**Gallus gallus Uncharacterized protein (ITIH2)**

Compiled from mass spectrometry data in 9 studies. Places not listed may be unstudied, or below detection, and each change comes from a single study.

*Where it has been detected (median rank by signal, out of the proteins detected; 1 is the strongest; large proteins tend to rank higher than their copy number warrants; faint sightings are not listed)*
• blood plasma; #42 of 410 (2 studies, 38 to 47)
• egg yolk; #34 of 110 (1 study)
• skeletal muscle; #530 of 1000 (1 study)
• liver; #1200 of 3300 (2 studies, 630 to 1800)
• brain; #2300 of 6300 (1 study)
• bursa of Fabricius (Gallus gallus with Reticuloendotheliosis virus); #3600 of 5600 (1 study)

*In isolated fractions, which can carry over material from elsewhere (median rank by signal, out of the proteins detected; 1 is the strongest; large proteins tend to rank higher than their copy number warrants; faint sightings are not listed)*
• egg yolk, extracellular vesicles; #56 of 490 (1 study)

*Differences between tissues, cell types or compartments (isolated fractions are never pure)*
• migrasomes (collagen) vs cell body [Gallus gallus embryo cells]: 3.1-fold higher (n=3)